**LOC100800781 (Uncharacterized protein), Glycine max**

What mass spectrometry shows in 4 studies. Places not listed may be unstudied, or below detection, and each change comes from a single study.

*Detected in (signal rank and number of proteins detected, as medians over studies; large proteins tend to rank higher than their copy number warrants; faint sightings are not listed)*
- leaf	no. 590 of 7200 (1 study)
- alternative protein food	no. 1100 of 4300 (1 study)
- radicle	no. 1400 of 3100 (1 study)
- seed	no. 1500 of 3500 (1 study)